## SDC2 (Syndecan-2) in Bos taurus

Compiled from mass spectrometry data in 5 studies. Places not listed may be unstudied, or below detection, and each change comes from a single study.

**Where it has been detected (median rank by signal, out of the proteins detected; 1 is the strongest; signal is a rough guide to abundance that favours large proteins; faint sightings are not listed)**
- milk (Bos mutus with Bos taurus) — #230 of 410 (1 study)
- milk — #260 of 410 (1 study)
- testis — #1400 of 4400 (1 study)
- myoblasts — #1600 of 4800 (1 study)
- arcuate nucleus — #2500 of 4300 (1 study)

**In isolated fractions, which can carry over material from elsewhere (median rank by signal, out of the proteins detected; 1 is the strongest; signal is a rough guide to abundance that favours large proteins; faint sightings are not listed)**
- milk, extracellular vesicles — #73 of 500 (1 study)